PC 20:1_18:1

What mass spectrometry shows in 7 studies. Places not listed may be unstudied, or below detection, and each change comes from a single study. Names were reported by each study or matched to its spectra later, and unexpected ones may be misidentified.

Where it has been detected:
• skeletal muscle (Danio rerio) — 1 study
• A375 cells (Homo sapiens) — 1 study
• U2OS cells (Homo sapiens) — 1 study
• MIA PaCa-2 cells (Homo sapiens) — 1 study
• liver (Mus musculus) — 1 study
• lung (Mus musculus) — 1 study
• lung (Mus musculus with Mycobacterium tuberculosis) — 1 study
• blood plasma (Mus musculus) — 1 study

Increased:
• human A375 melanoma cells | ranolazine vs no ranolazine, in vemurafenib-resistant cells | 3.4× (n=4)

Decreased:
• human A375 melanoma cells | vemurafenib-resistant vs parental | 1.9× (n=4)